# Pseudomonas putida PP_5710, Lipoprotein

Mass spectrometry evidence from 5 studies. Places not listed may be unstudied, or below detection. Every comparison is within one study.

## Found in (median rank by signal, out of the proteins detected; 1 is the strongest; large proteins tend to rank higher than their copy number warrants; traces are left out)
cultured cells	rank 1500 of 2600 (4 studies, 1000 to 2000)

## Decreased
CRISPRi PP_0368+PP_0751+PP_0812+PP_0815 vs control strain — Pseudomonas putida KT2440 CRISPRi strains engineered for isoprenol production — 2.4x (n=3)
CRISPRi PP_0368+PP_0812+PP_0815+PP_2136 vs control strain — Pseudomonas putida KT2440 CRISPRi strains engineered for isoprenol production — 2x (n=3)
CRISPRi PP_0751+PP_0815+PP_4189 vs control strain — Pseudomonas putida KT2440 CRISPRi strains engineered for isoprenol production — 3.3x (n=3)
CRISPRi PP_0812+PP_0813+PP_1317 vs control strain — Pseudomonas putida KT2440 CRISPRi strains engineered for isoprenol production — 1.9x (n=3); this study has 2 more such comparisons